Proteins in formalin-fixed paraffin-embedded healthy human breast tissue, macrodissected voxels (rows 1–386 of 1158)

A single slide of pathologically normal breast tissue from a breast reduction mammoplasty was formalin-fixed, paraffin-embedded and cut by razor into small, spatially distinct pieces (voxels). Each voxel was processed in a glass insert with a mild non-ionic detergent, heated to reverse formaldehyde crosslinks, digested with trypsin and injected without desalting. Formalin fixation chemically modifies proteins, so some peptides are harder to recover than in fresh tissue.

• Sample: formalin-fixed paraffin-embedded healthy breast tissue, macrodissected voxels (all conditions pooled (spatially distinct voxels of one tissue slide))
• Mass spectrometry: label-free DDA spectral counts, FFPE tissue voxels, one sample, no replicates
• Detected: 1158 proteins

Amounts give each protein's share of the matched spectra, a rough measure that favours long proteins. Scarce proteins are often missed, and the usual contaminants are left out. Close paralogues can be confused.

rank	gene	protein	abundance (%)
1	COL1A1	Collagen alpha-1(I) chain	12
2	COL1A2	Collagen alpha-2(I) chain	11
3	ALB	Albumin	5.4
4	COL6A3	Collagen alpha-3(VI) chain	5.3
5	COL3A1	Collagen alpha-1(III) chain	4.5
6	HBB	Hemoglobin subunit beta	2.3
7	COL6A1	Collagen alpha-1(VI) chain	1.7
8	HBA1	Hemoglobin subunit alpha	1.5
9	COL6A2	Collagen alpha-2(VI) chain	1.5
10	DCN	Decorin	1.4
11	IGHA1	Immunoglobulin heavy constant alpha 1	1.4
12	COL14A1	Collagen alpha-1(XIV) chain	1.4
13	LUM	Lumican	1.3
14	VIM	Vimentin	1.2
15	C3	Complement C3	0.97
16	HSPG2	Basement membrane-specific heparan sulfate proteoglycan core protein	0.87
17	IGKC	Immunoglobulin kappa constant	0.86
18	OGN	Mimecan	0.83
19	TF	Serotransferrin	0.71
20	SERPINA1	Alpha-1-antitrypsin	0.58
21	ACTG2	Actin, gamma-enteric smooth muscle	0.49
22	POSTN	Periostin	0.49
23	COL7A1	Collagen alpha-1(VII) chain	0.46
24	COL6A6	Collagen alpha-6(VI) chain	0.46
25	MYH9	Myosin-9	0.46
26	FLNA	Filamin-A	0.45
27	APOA1	Apolipoprotein A-I	0.44
28	FGA	Fibrinogen alpha chain	0.43
29	H2BC26	Histone H2B type 3-B	0.41
30	FGB	Fibrinogen beta chain	0.41
31	ANXA2	Annexin A2	0.4
32	COL5A2	Collagen alpha-2(V) chain	0.4
33	LTF	Lactotransferrin	0.39
34	IGLC2	Immunoglobulin lambda constant 2	0.39
35	H4C1	Histone H4	0.39
36	C4B	Complement C4-B	0.37
37	H2AC18	Histone H2A type 2-A	0.36
38	HBD	Hemoglobin subunit delta	0.36
39	LMNA	Prelamin-A/C	0.36
40	HPX	Hemopexin	0.36
41	COL5A1	Collagen alpha-1(V) chain	0.35
42	BGN	Biglycan	0.35
43	A2M	Alpha-2-macroglobulin	0.34
44	ENO1	Alpha-enolase	0.33
45	AHNAK	Neuroblast differentiation-associated protein AHNAK	0.33
46	PLEC	Plectin	0.33
47	GSN	Gelsolin	0.33
48	TUBA1B	Tubulin alpha-1B chain	0.31
49	TUBB	Tubulin beta chain	0.3
50	IGHM	Immunoglobulin heavy constant mu	0.3
51	SPTAN1	Spectrin alpha chain, non-erythrocytic 1	0.3
52	CP	Ceruloplasmin	0.29
53	AOC3	Amine oxidase [copper-containing] 3	0.27
54	GAPDH	Glyceraldehyde-3-phosphate dehydrogenase	0.27
55	IGHV3-64D	Immunoglobulin heavy variable 3-64D	0.26
56	LAMB2	Laminin subunit beta-2	0.26
57	PRELP	Prolargin	0.26
58	TGFBI	Transforming growth factor-beta-induced protein ig-h3	0.26
59	IGHG1	Immunoglobulin heavy constant gamma 1	0.25
60	ACTN1	Alpha-actinin-1	0.23
61	PPIA	Peptidyl-prolyl cis-trans isomerase A	0.23
62	EHD2	EH domain-containing protein 2	0.23
63	TLN1	Talin-1	0.23
64	FGG	Fibrinogen gamma chain	0.23
65	FN1	Fibronectin	0.22
66	COL12A1	Collagen alpha-1(XII) chain	0.22
67	TNXB	Tenascin-X	0.21
68	LAMA5	Laminin subunit alpha-5	0.21
69	LAMC1	Laminin subunit gamma-1	0.21
70	HSPA1A	Heat shock 70 kDa protein 1A	0.21
71	ACTG1	Actin, cytoplasmic 2	0.21
72	SPTBN1	Spectrin beta chain, non-erythrocytic 1	0.21
73	ANXA5	Annexin A5	0.2
74	MYO1C	Unconventional myosin-Ic	0.2
75	IGKV3D-20	Immunoglobulin kappa variable 3D-20	0.19
76	FASN	Fatty acid synthase	0.19
77	PLIN1	Perilipin-1	0.19
78	IGHG2	Immunoglobulin heavy constant gamma 2	0.19
79	SERPINA3	Alpha-1-antichymotrypsin	0.19
80	COL4A2	Collagen alpha-2(IV) chain	0.19
81	KRT19	Keratin, type I cytoskeletal 19	0.19
82	APOB	Apolipoprotein B-100	0.18
83	ATP5F1B	ATP synthase F(1) complex subunit beta, mitochondrial	0.18
84	ANXA1	Annexin A1	0.18
85	MYH11	Myosin-11	0.18
86	PKM	Pyruvate kinase PKM	0.18
87	KRT7	Keratin, type II cytoskeletal 7	0.18
88	VCL	Vinculin	0.17
89	SERPINC1	Antithrombin-III	0.17
90	H2AC6	Histone H2A type 1-C	0.17
91	H3-3A	Histone H3.3	0.17
92	DPT	Dermatopontin	0.16
93	IGHG4	Immunoglobulin heavy constant gamma 4	0.15
94	KRT8	Keratin, type II cytoskeletal 8	0.15
95	NID1	Nidogen-1	0.14
96	PRDX6	Peroxiredoxin-6	0.14
97	TTR	Transthyretin	0.14
98	COL2A1	Collagen alpha-1(II) chain	0.14
99	PRDX2	Peroxiredoxin-2	0.14
100	CLTC	Clathrin heavy chain 1	0.14
101	ACTN4	Alpha-actinin-4	0.14
102	ATP5F1A	ATP synthase F(1) complex subunit alpha, mitochondrial	0.13
103	PLIN4	Perilipin-4	0.13
104	EMILIN1	EMILIN-1	0.13
105	H2BC1	Histone H2B type 1-A	0.13
106	FBN1	Fibrillin-1	0.13
107	IGHA2	Immunoglobulin heavy constant alpha 2	0.13
108	HNRNPA2B1	Heterogeneous nuclear ribonucleoproteins A2/B1	0.13
109	CAVIN1	Caveolae-associated protein 1	0.12
110	ANXA6	Annexin A6	0.12
111	COL4A1	Collagen alpha-1(IV) chain	0.12
112	PIGR	Polymeric immunoglobulin receptor	0.12
113	COL18A1	Collagen alpha-1(XVIII) chain	0.12
114	SELENBP1	Methanethiol oxidase	0.11
115	SERPINF1	Pigment epithelium-derived factor	0.11
116	HP	Haptoglobin	0.11
117	FABP4	Fatty acid-binding protein, adipocyte	0.11
118	TAGLN	Transgelin	0.11
119	ALDH1A1	Aldehyde dehydrogenase 1A1	0.11
120	HSPB1	Heat shock protein beta-1	0.11
121	GSTP1	Glutathione S-transferase P	0.11
122	ADH1B	All-trans-retinol dehydrogenase [NAD(+)] ADH1B	0.11
123	EEF1A1	Elongation factor 1-alpha 1	0.1
124	VCP	Transitional endoplasmic reticulum ATPase	0.1
125	H1-4	Histone H1.4	0.1
126	DYNC1H1	Cytoplasmic dynein 1 heavy chain 1	0.099
127	ITIH4	ITIH4 protein	0.099
128	IQGAP1	Ras GTPase-activating-like protein IQGAP1	0.099
129	A1BG	Alpha-1B-glycoprotein	0.098
130	ORM1	Alpha-1-acid glycoprotein 1	0.096
131	PGK1	Phosphoglycerate kinase 1	0.095
132	LAMA4	Laminin subunit alpha-4	0.095
133	ASPN	Asporin	0.095
134	DPYSL2	Dihydropyrimidinase-related protein 2	0.095
135	NID2	Nidogen-2	0.093
136	UBA1	Ubiquitin-like modifier-activating enzyme 1	0.093
137	GANAB	Neutral alpha-glucosidase AB	0.093
138	MSN	Moesin	0.092
139	MFAP4	Microfibril-associated glycoprotein 4	0.091
140	CAT	Catalase	0.091
141	PTBP1	Polypyrimidine tract-binding protein 1	0.09
142	TPM4	Tropomyosin alpha-4 chain	0.09
143	SLC4A1	Band 3 anion transport protein	0.088
144	PFN1	Profilin-1	0.087
145	HNRNPM	Heterogeneous nuclear ribonucleoprotein M	0.087
146	HSPA5	Endoplasmic reticulum chaperone BiP	0.087
147	YWHAZ	14-3-3 protein zeta/delta	0.086
148	TINAGL1	Tubulointerstitial nephritis antigen-like	0.085
149	JCHAIN	Immunoglobulin J chain	0.083
150	VTN	Vitronectin	0.082
151	CRYAB	Alpha-crystallin B chain	0.082
152	F2	Prothrombin	0.081
153	TAGLN2	Transgelin-2	0.077
154	ITIH1	Inter-alpha-trypsin inhibitor heavy chain H1	0.077
155	EEF2	Elongation factor 2	0.076
156	UBB	Polyubiquitin-B	0.074
157	TPI1	Triosephosphate isomerase	0.074
158	TKT	Transketolase	0.074
159	APOA4	Apolipoprotein A-IV	0.073
160	PRDX1	Peroxiredoxin-1	0.073
161	HSPA8	Heat shock cognate 71 kDa protein	0.071
162	GC	Vitamin D-binding protein	0.071
163	HNRNPK	Heterogeneous nuclear ribonucleoprotein K	0.067
164	HSP90B1	Endoplasmin	0.066
165	PDIA3	Protein disulfide-isomerase A3	0.066
166	S100A6	Protein S100-A6	0.066
167	HSPD1	60 kDa heat shock protein, mitochondrial	0.066
168	CALM1	Calmodulin-1	0.066
169	NCL	Nucleolin	0.065
170	CYB5R3	Cytochrome b5 reductase 3, isoform CRA_c	0.065
171	CA1	Carbonic anhydrase 1	0.064
172	KRT18	Keratin, type I cytoskeletal 18	0.063
173	PYGB	Glycogen phosphorylase, brain form	0.063
174	AGT	Angiotensinogen	0.062
175	ALDH2	Aldehyde dehydrogenase, mitochondrial	0.061
176	COL5A3	Collagen alpha-3(V) chain	0.061
177	BLVRB	Flavin reductase (NADPH)	0.061
178	HRG	Histidine-rich glycoprotein	0.061
179	LIPE	Hormone-sensitive lipase	0.061
180	XRCC6	X-ray repair cross-complementing protein 6	0.061
181	LMNB2	Lamin-B2	0.061
182	AMBP	Protein AMBP	0.06
183	COL15A1	Collagen alpha-1(XV) chain	0.06
184	TUBB4B	Tubulin beta-4B chain	0.06
185	HADHA	Trifunctional enzyme subunit alpha, mitochondrial	0.06
186	CCT2	T-complex protein 1 subunit beta	0.059
187	H1-0	Histone H1.0	0.058
188	HNRNPA1	Helix-destabilizing protein	0.058
189	PHB2	Prohibitin-2	0.058
190	ALDOA	Fructose-bisphosphate aldolase A	0.056
191	HSP90AA1	Heat shock protein HSP 90-alpha	0.056
192	RPSA	Small ribosomal subunit protein uS2	0.056
193	ITIH2	Inter-alpha-trypsin inhibitor heavy chain H2	0.055
194	LAMB3	Laminin subunit beta-3	0.055
195	GPD1	Glycerol-3-phosphate dehydrogenase [NAD(+)], cytoplasmic	0.054
196	B4E1Z4	Complement factor B	0.054
197	HSPB6	Heat shock protein beta-6	0.054
198	C9	Complement component C9	0.054
199	CD36	Platelet glycoprotein 4	0.053
200	CAP1	Adenylyl cyclase-associated protein 1	0.053
201	PEBP1	Phosphatidylethanolamine-binding protein 1	0.052
202	SOD3	Extracellular superoxide dismutase [Cu-Zn]	0.052
203	FMOD	Fibromodulin	0.052
204	IGKV1-6	Immunoglobulin kappa variable 1-6	0.052
205	FBLN5	Fibulin-5	0.052
206	PRDX5	Peroxiredoxin-5, mitochondrial	0.051
207	PDIA6	Protein disulfide-isomerase A6	0.051
208	MYL6	Myosin light polypeptide 6	0.051
209	ESYT1	Extended synaptotagmin-1	0.051
210	VAT1	Synaptic vesicle membrane protein VAT-1 homolog	0.051
211	ACTBL2	Beta-actin-like protein 2	0.05
212	CPA3	Mast cell carboxypeptidase A	0.049
213	SORBS1	Sorbin and SH3 domain-containing protein 1	0.049
214	HNRNPU	Heterogeneous nuclear ribonucleoprotein U	0.049
215	DDAH2	Putative hydrolase DDAH2	0.048
216	P4HB	Protein disulfide-isomerase	0.048
217	MYL12B	Myosin regulatory light chain 12B	0.048
218	PGLYRP2	N-acetylmuramoyl-L-alanine amidase	0.047
219	FSCN1	Fascin	0.047
220	TG	Thyroglobulin	0.047
221	FLNB	Filamin-B	0.047
222	CANX	Calnexin	0.046
223	GPX3	Glutathione peroxidase 3	0.046
224	DHX9	ATP-dependent RNA helicase A	0.045
225	MACROH2A1	Core histone macro-H2A.1	0.045
226	CFL1	Cofilin-1	0.045
227	SEPTIN2	Septin-2	0.044
228	LRG1	Leucine-rich alpha-2-glycoprotein	0.044
229	PGLS	6-phosphogluconolactonase	0.044
230	AZGP1	Zinc-alpha-2-glycoprotein	0.043
231	ACTA1	Actin, alpha skeletal muscle	0.042
232	A0A0J9YY99	Ig-like domain-containing protein	0.042
233	NPM1	Nucleophosmin	0.042
234	ORM2	Alpha-1-acid glycoprotein 2	0.042
235	LDHA	L-lactate dehydrogenase A chain	0.042
236	CALD1	Caldesmon	0.042
237	GDI2	Rab GDP dissociation inhibitor beta	0.041
238	CES1	Liver carboxylesterase 1	0.041
239	ACTB	Actin, cytoplasmic 1	0.041
240	ARF1	ADP-ribosylation factor 1	0.041
241	MYH10	Myosin-10	0.041
242	HNRNPA3	Heterogeneous nuclear ribonucleoprotein A3	0.04
243	ACSL1	Long-chain-fatty-acid--CoA ligase 1	0.04
244	MDH2	Malate dehydrogenase, mitochondrial	0.04
245	CNDP2	Cytosolic non-specific dipeptidase	0.04
246	HNRNPH1	Heterogeneous nuclear ribonucleoprotein H	0.04
247	PRKAR2A	cAMP-dependent protein kinase type II-alpha regulatory subunit	0.039
248	SPTA1	Spectrin alpha chain, erythrocytic 1	0.039
249	LGALS1	Galectin-1	0.039
250	SPTB	Spectrin beta chain, erythrocytic	0.039
251	SERPIND1	Heparin cofactor 2	0.039
252	PHB1	Prohibitin 1	0.039
253	GNAI2	Guanine nucleotide-binding protein G(i) subunit alpha-2	0.039
254	LAMA3	Laminin subunit alpha-3	0.038
255	RPN1	Dolichyl-diphosphooligosaccharide--protein glycosyltransferase subunit 1	0.038
256	LCP1	Plastin-2	0.038
257	APOE	Apolipoprotein E	0.038
258	SYNM	Synemin	0.038
259	IGKV2D-30	Immunoglobulin kappa variable 2D-30	0.037
260	ACO1	Cytoplasmic aconitate hydratase	0.037
261	RAB7A	Ras-related protein Rab-7a	0.037
262	OLFML3	Olfactomedin-like protein 3	0.037
263	F13A1	Coagulation factor XIII A chain	0.037
264	ACADVL	Very long-chain specific acyl-CoA dehydrogenase, mitochondrial	0.037
265	H2AC21	Histone H2A type 2-B	0.036
266	PGAM1	Phosphoglycerate mutase 1	0.036
267	SERPING1	Plasma protease C1 inhibitor	0.036
268	HBG1	Hemoglobin subunit gamma-1	0.036
269	CLU	Clusterin	0.036
270	CNN1	Calponin-1	0.036
271	OLFML1	Olfactomedin-like protein 1	0.036
272	HNRNPD	Heterogeneous nuclear ribonucleoprotein D0	0.036
273	AHSG	Alpha-2-HS-glycoprotein	0.035
274	CAPNS1	Calpain small subunit 1	0.035
275	GNB1	Guanine nucleotide-binding protein G(I)/G(S)/G(T) subunit beta-1	0.035
276	GPI	Glucose-6-phosphate isomerase	0.035
277	RPS12	Small ribosomal subunit protein eS12	0.035
278	AKR1A1	Aldo-keto reductase family 1 member A1	0.035
279	EIF5A	Eukaryotic translation initiation factor 5A-1	0.035
280	PHGDH	D-3-phosphoglycerate dehydrogenase	0.035
281	CKB	Creatine kinase	0.035
282	LAMB1	Laminin subunit beta-1	0.035
283	SERPINF2	Alpha-2-antiplasmin	0.034
284	CLEC3B	Tetranectin	0.034
285	APOA2	Apolipoprotein A-II	0.034
286	CAPN1	Calpain-1 catalytic subunit	0.034
287	S100A10	Protein S100-A10	0.034
288	LRP1	Prolow-density lipoprotein receptor-related protein 1	0.034
289	IDH1	Isocitrate dehydrogenase [NADP] cytoplasmic	0.034
290	VWF	von Willebrand factor	0.034
291	EFEMP1	EGF-containing fibulin-like extracellular matrix protein 1	0.033
292	PCYOX1	Prenylcysteine oxidase 1	0.033
293	ARL6IP5	PRA1 family protein 3	0.033
294	TCP1	T-complex protein 1 subunit alpha	0.033
295	IGKV1-9	Immunoglobulin kappa variable 1-9	0.033
296	PCBP1	Poly(rC)-binding protein 1	0.033
297	H2AZ1	Histone H2A.Z	0.033
298	TMEM43	Transmembrane protein 43	0.033
299	HSD17B10	3-hydroxyacyl-CoA dehydrogenase type-2	0.033
300	SERPINH1	Serpin H1	0.033
301	H2BC20P	Putative histone H2B type 2-C	0.032
302	DDOST	Dolichyl-diphosphooligosaccharide--protein glycosyltransferase 48 kDa subunit	0.032
303	EPPK1	Epiplakin	0.032
304	IGHV3-43D	Immunoglobulin heavy variable 3-43D	0.032
305	IGLL1	Immunoglobulin lambda-like polypeptide 1	0.032
306	TUFM	Elongation factor Tu, mitochondrial	0.031
307	MATR3	Matrin-3	0.031
308	H1-10	Histone H1.10	0.031
309	ALDH9A1	4-trimethylaminobutyraldehyde dehydrogenase	0.031
310	PSMB2	Proteasome subunit beta type-2	0.031
311	YWHAE	14-3-3 protein epsilon	0.031
312	CTSG	Cathepsin G	0.031
313	HNRNPH2	Heterogeneous nuclear ribonucleoprotein H2	0.031
314	ITGB4	Integrin beta-4	0.03
315	SFPQ	Splicing factor, proline- and glutamine-rich	0.03
316	CCT5	T-complex protein 1 subunit epsilon	0.03
317	AEBP1	Adipocyte enhancer-binding protein 1	0.03
318	KNG1	Kininogen-1	0.03
319	EEF1G	Elongation factor 1-gamma	0.03
320	TNS1	Tensin-1	0.03
321	JUP	Junction plakoglobin	0.03
322	CTSD	Cathepsin D	0.029
323	GLUD1	Glutamate dehydrogenase 1, mitochondrial	0.029
324	CPNE1	Copine-1	0.029
325	ANXA4	Annexin	0.029
326	XRCC5	X-ray repair cross-complementing protein 5	0.029
327	CTNNA1	Catenin alpha-1	0.029
328	IGLL5	Immunoglobulin lambda-like polypeptide 5	0.029
329	THBS1	Thrombospondin-1	0.029
330	UGP2	UTP--glucose-1-phosphate uridylyltransferase	0.029
331	PGM1	Phosphoglucomutase-1	0.028
332	LMNB1	Lamin-B1	0.028
333	LDHB	L-lactate dehydrogenase B chain	0.028
334	PARK7	Parkinson disease protein 7	0.028
335	CCT4	T-complex protein 1 subunit delta	0.028
336	IGKV3-11	Immunoglobulin kappa variable 3-11	0.028
337	HSPA9	Stress-70 protein, mitochondrial	0.027
338	CBR1	Carbonyl reductase [NADPH] 1	0.027
339	IGKV2-24	Immunoglobulin kappa variable 2-24	0.027
340	MIF	Macrophage migration inhibitory factor	0.027
341	KPNB1	Importin subunit beta-1	0.027
342	BCAM	Basal cell adhesion molecule	0.026
343	ITGB1	Integrin beta-1	0.026
344	TMPO	Lamina-associated polypeptide 2, isoforms beta/gamma	0.026
345	CORO1A	Coronin-1A	0.026
346	ABHD14B	Putative protein-lysine deacylase ABHD14B	0.026
347	HNRNPH3	Heterogeneous nuclear ribonucleoprotein H3	0.026
348	IGKV1-5	Immunoglobulin kappa variable 1-5	0.026
349	DSP	Desmoplakin	0.026
350	PLG	Plasminogen	0.026
351	C8B	Complement component C8 beta chain	0.026
352	SRPX	Sushi repeat-containing protein SRPX	0.026
353	RPS3	Small ribosomal subunit protein uS3	0.026
354	PGD	6-phosphogluconate dehydrogenase, decarboxylating	0.026
355	DDX39B	Spliceosome RNA helicase DDX39B	0.026
356	EPHX1	Epoxide hydrolase 1	0.026
357	ILF2	Interleukin enhancer-binding factor 2	0.025
358	APCS	Serum amyloid P-component	0.025
359	CMA1	Chymase	0.025
360	DPYSL3	Dihydropyrimidinase-related protein 3	0.025
361	FTL	Ferritin light chain	0.025
362	EHD4	EH domain-containing protein 4	0.025
363	EIF4A1	Eukaryotic initiation factor 4A-I	0.025
364	RAB5C	Ras-related protein Rab-5C	0.025
365	AGRN	Agrin	0.025
366	PDCD6	Programmed cell death protein 6	0.025
367	MCAM	Cell surface glycoprotein MUC18	0.025
368	HADH	Hydroxyacyl-coenzyme A dehydrogenase, mitochondrial	0.024
369	H2BC5	Histone H2B type 1-D	0.024
370	IGLV1-47	Immunoglobulin lambda variable 1-47	0.024
371	ACO2	Aconitate hydratase, mitochondrial	0.024
372	RPL4	Large ribosomal subunit protein uL4	0.024
373	APRT	Adenine phosphoribosyltransferase	0.024
374	RAP1B	Ras-related protein Rap-1b	0.024
375	GNA11	Guanine nucleotide-binding protein subunit alpha-11	0.024
376	MAOB	Amine oxidase [flavin-containing] B	0.024
377	USP5	Ubiquitin carboxyl-terminal hydrolase 5	0.024
378	ATP1A1	Sodium/potassium-transporting ATPase subunit alpha-1	0.024
379	COL16A1	Collagen alpha-1(XVI) chain	0.023
380	CAPG	Macrophage-capping protein	0.023
381	ANXA3	Annexin A3	0.023
382	MDH1	Malate dehydrogenase, cytoplasmic	0.023
383	IGKV3-20	Immunoglobulin kappa variable 3-20	0.023
384	CALR	Calreticulin	0.023
385	RPN2	Dolichyl-diphosphooligosaccharide--protein glycosyltransferase subunit 2	0.023
386	APEX1	DNA repair nuclease/redox regulator APEX1	0.023

The most abundant proteins are extracellular matrix components: fibrillar collagens I and III, collagen VI chains, and small leucine-rich proteoglycans such as decorin, lumican, mimecan and biglycan, consistent with the fibrous stroma that makes up much of adult breast. Plasma and blood proteins (albumin, hemoglobin chains, immunoglobulins, complement, fibrinogen, transferrin) also rank high, reflecting blood retained in the tissue rather than breast-specific expression. Smooth-muscle actin (ACTG2) and lactotransferrin point to contributions from myoepithelial or vascular cells and glandular secretions. Values are each protein's share of the total spectral count, not absolute amounts, and all voxels come from a single tissue slide of one donor.